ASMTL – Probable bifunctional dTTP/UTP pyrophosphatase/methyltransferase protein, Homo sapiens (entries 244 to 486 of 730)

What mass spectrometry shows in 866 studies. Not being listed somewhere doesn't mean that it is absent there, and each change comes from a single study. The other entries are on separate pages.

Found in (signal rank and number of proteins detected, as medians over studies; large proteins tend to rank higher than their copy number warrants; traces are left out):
* activated CD4+ T cells [rank 1700 of 3400 (1 study)]
* synovial membrane [rank 2400 of 7000 (1 study)]
* lung endothelial cells [rank 2600 of 8500 (1 study)]
* NCI-H929 cells [rank 2700 of 8500 (1 study)]
* left ventricle [rank 2000 of 5000 (5 studies, 1400 to 2400)]
* BT40 cells [rank 2000 of 4600 (1 study)]
* OECM-1 cells [rank 2400 of 6700 (1 study)]
* seminal vesicle [rank 1200 of 1800 (1 study)]
* ovarian tumor [rank 2500 of 7300 (3 studies, 1100 to 2900)]
* kidney tubules [rank 2000 of 5000 (1 study)]
* exocrine pancreas [rank 2200 of 5800 (2 studies, 1500 to 3000)]
* ventricular zone [rank 1500 of 2600 (1 study)]
* skin [rank 2000 of 4700 (5 studies, 1400 to 3600)]
* SIG-M5 cells [rank 2200 of 5800 (1 study)]
* Ramos cells [rank 2200 of 5500 (4 studies, 1500 to 2700)]
* low-grade serous ovarian carcinoma cell lines [rank 2200 of 5500 (1 study)]
* semen [rank 1200 of 1800 (1 study)]
* iris [rank 1500 of 2800 (1 study)]
* thoracic aorta [rank 2400 of 6800 (1 study)]
* cancer cell lines [rank 2500 of 6900 (2 studies)]
* lung [rank 2200 of 5300 (6 studies, 1300 to 3000)]
* colorectal tumor [rank 2000 of 4700 (4 studies, 510 to 3700)]
* SUM159PT cells [rank 2200 of 5600 (5 studies, 1400 to 2400)]
* Jurkat cells [rank 2600 of 7500 (9 studies, middle half 2200 to 3500)]
* medulloblastoma tumor [rank 2700 of 8300 (1 study)]
* nasal mucosa [rank 1900 of 4000 (1 study)]
* differentiated neurons [rank 1700 of 3200 (1 study)]
* HUVEC [rank 2400 of 6500 (5 studies, 1300 to 4200)]
* imBMEP-A cells [rank 1800 of 3500 (1 study)]
* liver spheroids [rank 2300 of 5900 (1 study)]
* pleura [rank 2300 of 5500 (1 study)]
* HSB-2 cells [rank 1700 of 3300 (1 study)]
* LPS141 cells [rank 2500 of 6600 (1 study)]
* breast tumor [rank 2100 of 4700 (4 studies, 1800 to 2900)]
* LP-1 cells [rank 2700 of 8100 (1 study)]
* A431/CCKBR cells [rank 1800 of 3500 (1 study)]
* hematopoietic stem cells [rank 1800 of 3500 (1 study)]
* LS180 cells [rank 3200 of 11000 (1 study)]
* melanoma [rank 2600 of 7300 (3 studies, 2600 to 2700)]
* cerebral cortex [rank 2300 of 5500 (4 studies, 1400 to 2700)]
* UT-7 cells [rank 2300 of 5900 (1 study)]
* SU-DIPGXIII cells [rank 1600 of 2600 (1 study)]
* hESC-derived organoids [rank 2600 of 7200 (1 study)]
* bone marrow leukemic blasts [rank 1400 of 2200 (1 study)]
* spleen [rank 1800 of 3200 (1 study)]
* SUIT-2 cells [rank 1500 of 2500 (1 study)]
* dermal microvascular endothelial cells [rank 2500 of 6500 (1 study)]
* A375 cells [rank 2700 of 7400 (4 studies, 1900 to 4700)]
* BT-20 cells [rank 2400 of 6000 (2 studies, 2300 to 2600)]
* limbal epithelial stem cells [rank 2000 of 4100 (1 study)]
* K562 cells [rank 2600 of 6900 (16 studies, middle half 2100 to 3800)]
* endometrium [rank 2000 of 4000 (1 study)]
* BT-474 cells [rank 2400 of 5800 (4 studies, 2300 to 4500)]
* Hs 766T cells [rank 1500 of 2400 (2 studies, 1400 to 1600)]
* DLD-1 cells [rank 2400 of 5600 (6 studies, 1700 to 4700)]
* cortical plate [rank 1600 of 2600 (1 study)]
* lung adenocarcinoma cells [rank 2700 of 7100 (2 studies, 2000 to 3300)]
* CD4+CCR6+ T cells [rank 2200 of 5000 (1 study)]
* Burkitt lymphoma tumor [rank 2200 of 4900 (1 study)]
* HFFF-TERT fibroblasts [rank 2600 of 6900 (2 studies)]
* substantia nigra [rank 2300 of 5000 (2 studies, 2000 to 2500)]
* dermal fibroblasts [rank 2300 of 5300 (8 studies, middle half 2100 to 2500)]
* frontal lobe [rank 1700 of 3000 (1 study)]
* myocardium [rank 2500 of 6000 (1 study)]
* bronchoalveolar lavage fluid [rank 2200 of 4600 (1 study)]
* dermal lymphatic endothelial cells [rank 2200 of 4600 (1 study)]
* neutrophils [rank 2000 of 3900 (2 studies, 1400 to 2600)]
* bronchial epithelial cells [rank 2400 of 5500 (1 study)]
* AMO-1 cells [rank 2000 of 3900 (2 studies, 1100 to 2900)]
* stem cell-derived cardiomyocyte aggregates [rank 2000 of 4000 (1 study)]
* middle temporal gyrus [rank 1800 of 3200 (1 study)]
* RPE1 cells [rank 2100 of 4200 (2 studies, 1500 to 2700)]
* MFM223 and MDA-MB-231 cells [rank 2700 of 6900 (1 study)]
* induced regulatory T cells [rank 1900 of 3500 (1 study)]
* jejunal enteroids [rank 2700 of 6700 (1 study)]
* OV81.2 cells [rank 2800 of 7200 (1 study)]
* lung tumor [rank 2200 of 4700 (5 studies, 1100 to 4800)]
* hTERT RPE-1 cells [rank 2900 of 7800 (2 studies, 2400 to 3300)]
* H226 cells [rank 1800 of 3100 (1 study)]
* tonsil [rank 2000 of 3600 (2 studies, 1200 to 2800)]
* trophectoderm-like cells [rank 3000 of 8600 (1 study)]
* meibomian gland carcinoma cells [rank 2000 of 3800 (1 study)]
* NCH82 cells [rank 1700 of 2600 (1 study)]
* HEK293T cells [rank 2800 of 7000 (19 studies, middle half 2100 to 4100)]
* exocrine pancreas parenchyma [rank 1600 of 2500 (1 study)]
* T-ALL cells [rank 2800 of 7500 (1 study)]
* ALL-SIL cells [rank 1900 of 3300 (1 study)]
* thyroid gland [rank 2100 of 4100 (2 studies, 2000 to 2200)]
* LGG275 astrocytoma cells [rank 2400 of 5300 (1 study)]
* Huh7 cells [rank 3000 of 8200 (5 studies, 2100 to 3600)]
* diffuse intrinsic pontine glioma cells [rank 2100 of 4100 (1 study)]
* monocyte-derived macrophages [rank 2500 of 5700 (2 studies, 2400 to 2600)]
* bronchial epithelial cells (Homo sapiens with Severe acute respiratory syndrome coronavirus 2) [rank 2400 of 5400 (1 study)]
* brain [rank 2300 of 4900 (4 studies, 1600 to 3300)]
* BT12 cells [rank 1600 of 2400 (1 study)]
* OVSAHO cells [rank 2400 of 5000 (1 study)]
* HFFF-TERT fibroblasts (Homo sapiens with Vaccinia virus) [rank 2800 of 6900 (2 studies, 2700 to 2900)]
* bronchial epithelial cells (Homo sapiens with Severe acute respiratory syndrome-related coronavirus) [rank 2500 of 5400 (1 study)]
* IGROV1 cells [rank 2400 of 5200 (1 study)]
* hippocampal graft (Homo sapiens with Mus musculus) [rank 3000 of 7600 (1 study)]
* colon [rank 2300 of 4400 (3 studies, 1000 to 2900)]
* frontal cortex [rank 2200 of 4100 (3 studies, 1800 to 2700)]
* OPM-2 cells [rank 3100 of 8100 (1 study)]
* colon mucosa [rank 2100 of 3700 (4 studies, 2000 to 2300)]
* Ewing sarcoma xenograft tumors (Homo sapiens with Mus musculus) [rank 2600 of 5600 (1 study)]
* SK-HEP-1 cells [rank 2100 of 3600 (1 study)]
* SK-BR-3 cells [rank 2600 of 5700 (2 studies, 1600 to 3600)]
* Purkinje cells [rank 2000 of 3400 (1 study)]
* H460 cells [rank 2800 of 6500 (1 study)]
* SK-MEL-147 cells [rank 3100 of 8000 (1 study)]
* osteosarcoma cells [rank 2900 of 7100 (1 study)]
* sensorimotor cortex [rank 2000 of 3200 (1 study)]
* keratinocytes [rank 2100 of 3800 (3 studies, 2100 to 2400)]
* H441 cells [rank 3100 of 7700 (2 studies, 2900 to 3200)]
* chronic lymphocytic leukemia cells [rank 2100 of 3800 (3 studies, 1800 to 2900)]
* ARPE-19 cells [rank 2800 of 6600 (2 studies, 2600 to 3000)]
* AC16 cells (Homo sapiens with Severe acute respiratory syndrome coronavirus 2) [rank 2300 of 4400 (1 study)]
* cardiac organoids [rank 2500 of 5200 (2 studies, 2500 to 2600)]
* hepatic stellate cells [rank 2800 of 6400 (1 study)]
* PEER cells [rank 2000 of 3400 (1 study)]
* glioblastoma tumor [rank 2000 of 3100 (1 study)]
* femoral artery [rank 2100 of 3600 (1 study)]
* thymus [rank 2000 of 3100 (1 study)]
* D283 Med cells [rank 3400 of 9600 (1 study)]
* THP-1 cells (Homo sapiens with Mycobacterium marinum) [rank 1900 of 3100 (1 study)]
* HT-1080 cells [rank 2900 of 6600 (4 studies, 2500 to 3200)]
* BJ-5ta cells [rank 2800 of 6400 (1 study)]
* skin fibroblasts [rank 2300 of 4400 (7 studies, 1000 to 3500)]
* bone marrow stromal stem cells [rank 2100 of 3700 (1 study)]
* MDA-MB-231 cells [rank 2800 of 6200 (15 studies, middle half 2500 to 3300)]
* astrocytes [rank 2400 of 4800 (2 studies, 2000 to 2900)]
* Merkel cell carcinoma xenograft tumor (Homo sapiens with Mus musculus) [rank 3700 of 11000 (1 study)]
* Kasumi-1 cells [rank 2400 of 4500 (3 studies, 2000 to 2500)]
* liver metastasis [rank 3000 of 7000 (1 study)]
* pancreatic islets [rank 2400 of 4700 (3 studies, 1800 to 3300)]
* medulla oblongata [rank 1900 of 2900 (1 study)]
* JHOC-5 cells [rank 2500 of 5100 (1 study)]
* LX-2 cells [rank 3100 of 7300 (2 studies, 2400 to 3700)]
* A549 cells (Homo sapiens with Influenza A virus) [rank 3400 of 8800 (2 studies, 2400 to 4300)]
* HK-2 cells (Homo sapiens with Severe acute respiratory syndrome coronavirus 2) [rank 2400 of 4300 (1 study)]
* HEK293 Flp-In cells [rank 3300 of 8400 (1 study)]
* esophagus [rank 2800 of 5900 (2 studies, 2400 to 3100)]
* OCI cells [rank 1900 of 2900 (1 study)]
* HMC3 cells [rank 3300 of 8200 (1 study)]
* neuroepithelial stem cells [rank 2100 of 3200 (1 study)]
* fibroblasts (Homo sapiens with Human betaherpesvirus 5) [rank 3000 of 6900 (1 study)]
* prostate [rank 2500 of 4700 (2 studies, 1800 to 3200)]
* aortic valve [rank 2200 of 3800 (1 study)]
* 1321N1 cells [rank 3800 of 11000 (1 study)]
* Hs 578T cells [rank 2700 of 5600 (2 studies, 2400 to 3000)]
* KARPAS-45 cells [rank 2100 of 3400 (1 study)]
* CD8+ T cells [rank 2000 of 2900 (1 study)]
* SK-OV-3 cells [rank 2500 of 4800 (3 studies, 2500 to 2800)]
* DKFZ-BT40 cells [rank 2700 of 5600 (1 study)]
* granulosa cells [rank 2600 of 5200 (2 studies, 2100 to 3100)]
* iPSC-derived macrophages [rank 3100 of 7200 (2 studies, 3100 to 3200)]
* skin tumor [rank 2900 of 6500 (1 study)]
* SUP-T1 cells [rank 2000 of 3100 (1 study)]
* macrophages [rank 2300 of 3900 (1 study)]
* colorectal cancer organoids [rank 2900 of 6300 (2 studies, 2200 to 3600)]
* iPSC-derived microglia [rank 3000 of 6700 (2 studies, 2700 to 3400)]
* THP-1 cells [rank 2900 of 6000 (8 studies, middle half 1700 to 3000)]
* olfactory mucosa [rank 2100 of 3300 (1 study)]
* A-498 cells [rank 3200 of 7400 (1 study)]
* OVCAR-8 cells [rank 3000 of 6600 (1 study)]
* A549 cells [rank 3200 of 7200 (13 studies, middle half 2900 to 3400)]
* enteroids [rank 3000 of 6300 (1 study)]
* HepG2 cells [rank 3300 of 7700 (13 studies, middle half 3100 to 3600)]
* A549 cells (Homo sapiens with Severe acute respiratory syndrome coronavirus 2) [rank 2900 of 6000 (2 studies, 2800 to 3000)]
* SW1990 cells [rank 3100 of 7000 (1 study)]
* iPSC-derived endothelial cells [rank 3100 of 6700 (1 study)]
* KMS-34 cells [rank 2600 of 4700 (1 study)]
* PEO1 cells [rank 3000 of 6300 (1 study)]
* meninges [rank 2100 of 3100 (1 study)]
* Caco-2 cells [rank 2700 of 4900 (4 studies, 1500 to 2800)]
* umbilical vein endothelial cells [rank 2900 of 5900 (3 studies, 2400 to 3100)]
* monocytes [rank 2400 of 3900 (1 study)]
* brain microvascular endothelial cells [rank 2700 of 4900 (5 studies, 2100 to 5400)]
* KURAMOCHI cells [rank 2700 of 5100 (1 study)]
* memory T cells [rank 2900 of 5500 (1 study)]
* cultured adipocytes [rank 3000 of 6000 (1 study)]
* MDA-MB-415 cells [rank 2400 of 4000 (1 study)]
* kidney organoids [rank 2500 of 4200 (1 study)]
* temporal cortex [rank 2700 of 4800 (2 studies, 2500 to 2900)]
* PC-3 cells [rank 3200 of 7000 (4 studies, 2600 to 4100)]
* myotubes [rank 2700 of 4800 (1 study)]
* intestinal epithelial cell monolayers [rank 2900 of 5500 (1 study)]
* craniopharyngioma [rank 2800 of 5300 (1 study)]
* MDA-MB-468 cells [rank 3000 of 6200 (4 studies, 1400 to 4200)]
* SKM-1 cells [rank 3000 of 6000 (1 study)]
* pelvis bone marrow [rank 2900 of 5500 (1 study)]
* cancer-associated fibroblasts [rank 3200 of 6700 (2 studies, 2300 to 4100)]
* premotor cortex [rank 2400 of 3700 (1 study)]
* HEK293 cells [rank 3300 of 7100 (20 studies, middle half 2900 to 4100)]
* colon goblet cells [rank 3200 of 6800 (1 study)]
* MOLT-16 cells [rank 2300 of 3400 (1 study)]
* SiHa cells (Homo sapiens with Human papillomavirus type 16) [rank 2500 of 3900 (1 study)]
* peripheral blood leukemia cells [rank 3000 of 5600 (3 studies, 2300 to 3300)]
* Calu-3 cells (Homo sapiens with Severe acute respiratory syndrome coronavirus 2) [rank 3400 of 7500 (2 studies, 3200 to 3600)]
* proximal tubular epithelial cells [rank 3200 of 6400 (1 study)]
* head and neck squamous cell carcinoma tumor [rank 3800 of 9200 (1 study)]
* cultured breast cell line [rank 3300 of 6900 (1 study)]
* myoblasts [rank 2300 of 3400 (1 study)]
* urinary bladder [rank 2700 of 4600 (1 study)]
* HFF-1 cells [rank 3100 of 6000 (2 studies, 1900 to 4300)]
* myoblasts (Homo sapiens with Zika virus) [rank 2300 of 3300 (1 study)]
* HT-29 cells [rank 3600 of 8300 (4 studies, 2600 to 4100)]
* colon organoids [rank 2300 of 3300 (3 studies, 860 to 4200)]
* HMEC-1 cells [rank 2300 of 3300 (1 study)]
* OE33 cells [rank 2400 of 3700 (1 study)]
* ES-2 cells [rank 2800 of 4800 (1 study)]
* HUVEC-CS cells [rank 3100 of 5900 (1 study)]
* NCI-H23 cells [rank 3200 of 6100 (2 studies, 2100 to 4300)]
* THP-1 macrophages [rank 3000 of 5500 (4 studies, 1900 to 3300)]
* SW1463 cells [rank 3800 of 8600 (1 study)]
* SW620 cells [rank 3400 of 6800 (3 studies, 2700 to 3700)]
* iPSC-derived cardioids [rank 2800 of 4600 (1 study)]
* OCI-AML3 cells [rank 3000 of 5200 (2 studies, 2600 to 3300)]
* kidney [rank 3100 of 5400 (2 studies, 1800 to 4400)]
* valve interstitial cells [rank 3600 of 7600 (1 study)]
* MCF10A cells [rank 3600 of 7300 (4 studies, 3100 to 5100)]
* patient-derived glioblastoma cells [rank 2700 of 4100 (1 study)]
* HFFF-TERT fibroblasts (Homo sapiens with Human betaherpesvirus 5) [rank 3500 of 7000 (2 studies, 3400 to 3600)]
* astrocytes (Homo sapiens with Severe acute respiratory syndrome coronavirus 2) [rank 3200 of 5600 (1 study)]
* giant cell tumor of bone cells [rank 3500 of 7000 (1 study)]
* DKFZ-BT66 cells [rank 3200 of 5700 (1 study)]
* H4 cells [rank 3000 of 5100 (1 study)]
* OVCAR-3 cells [rank 3900 of 8700 (2 studies, 3800 to 4000)]
* jejunal mucosa [rank 3400 of 6400 (1 study)]
* H1299 cells [rank 3700 of 7500 (2 studies, 2600 to 4800)]
* ovarian carcinoma [rank 2800 of 4400 (1 study)]
* carotid atherosclerotic plaque [rank 2800 of 4400 (1 study)]
* blood neutrophils [rank 2700 of 4100 (5 studies, 2100 to 3000)]
* acute myeloid leukemia cells [rank 2800 of 4300 (1 study)]
* HepAD38 cells [rank 2800 of 4400 (1 study)]
* PSN1 cells [rank 4100 of 8900 (1 study)]
* HAP1 cells [rank 3600 of 7100 (9 studies, middle half 2400 to 3900)]
* occipital artery [rank 2800 of 4200 (1 study)]
* MD55A3 cells [rank 3800 of 7700 (1 study)]
* colorectal adenoma [rank 3200 of 5200 (2 studies, 2700 to 3600)]
* HFFF2 cells [rank 3600 of 6700 (1 study)]
* SK-N-SH cells (Homo sapiens with Severe acute respiratory syndrome coronavirus 2) [rank 3000 of 4600 (1 study)]
* HL-60 cells [rank 3300 of 5700 (3 studies, 3100 to 3500)]